== Effect of the ubiquitin E1 inhibitor MLN7243 (6 h) on the proteome of human umbilical vein endothelial cells ==

Confluent primary human umbilical vein endothelial cells were treated for 6 hours with 500 nM MLN7243 (TAK-243) or DMSO. MLN7243 blocks the ubiquitin-activating E1 enzyme, so it halts ubiquitination and the proteasomal turnover of short-lived proteins. The short exposure was chosen so that mainly rapidly turned-over proteins would accumulate.

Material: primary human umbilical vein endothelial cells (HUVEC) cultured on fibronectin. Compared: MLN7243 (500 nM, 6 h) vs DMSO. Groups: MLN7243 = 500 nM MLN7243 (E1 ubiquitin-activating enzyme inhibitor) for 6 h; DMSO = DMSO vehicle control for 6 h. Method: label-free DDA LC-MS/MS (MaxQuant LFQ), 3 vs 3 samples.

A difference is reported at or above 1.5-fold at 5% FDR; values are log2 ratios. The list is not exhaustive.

Of 1865 proteins compared, 3 were higher and none lower in “MLN7243” than in “DMSO”.

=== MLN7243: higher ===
RHOB Rho-related GTP-binding protein RhoB — +2.1, 3/3 agree, q=0.04
HSPA1A/HSPA1B Heat shock 70 kDa protein 1A — +1.5, 3/3 agree, q=0.02
SQSTM1 Sequestosome-1 — +1.0, 3/3 agree, q=0.02

RhoB is a short-lived Rho GTPase that endothelial cells continually ubiquitinate and degrade, so its accumulation is the expected response to blocking ubiquitination. The rise of the inducible chaperone HSP70 (HSPA1A/HSPA1B) fits a heat-shock response to proteotoxic stress. The rise of the autophagy receptor p62 (SQSTM1) fits a block in ubiquitin-dependent turnover.